tif1 ATP-dependent RNA helicase eIF4A, Schizosaccharomyces pombe

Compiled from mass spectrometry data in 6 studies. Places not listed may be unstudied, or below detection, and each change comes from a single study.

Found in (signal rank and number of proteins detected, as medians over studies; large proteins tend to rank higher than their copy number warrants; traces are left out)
- cultured cells [rank 64 of 1800 (4 studies, 31 to 140)]

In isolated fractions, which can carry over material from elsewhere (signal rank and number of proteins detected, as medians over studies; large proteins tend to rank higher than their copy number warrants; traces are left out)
- cultured cells, culture medium [rank 330 of 2800 (1 study)]

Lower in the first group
- phosphate-free medium for 8 h vs before starvation — Schizosaccharomyces pombe whole-cell lysates — 1.6-fold
- phosphate-free medium for 12 h vs before starvation — Schizosaccharomyces pombe whole-cell lysates — 1.8-fold
- phosphate-free medium for 24 h vs before starvation — Schizosaccharomyces pombe whole-cell lysates — 2-fold